Glycine max 2ODDC23 – Homoarginine-6-hydroxylase 2-ODD-C23

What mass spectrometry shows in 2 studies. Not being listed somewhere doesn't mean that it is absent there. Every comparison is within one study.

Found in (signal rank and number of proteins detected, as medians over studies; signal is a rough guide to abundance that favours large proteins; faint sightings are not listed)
root  #2000 of 5500 (1 study)
leaf  #4300 of 7200 (1 study)

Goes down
flooding (2 days) vs non-flooded, in wild type — roots including hypocotyl of 4-day-old soybean seedlings, cultivar Enrei — 1.7x (n=3)
flooding (2 days) vs non-flooded, in mutant line — roots including hypocotyl of 4-day-old soybean seedlings, flooding-tolerant mutant line — 1.6x (n=3)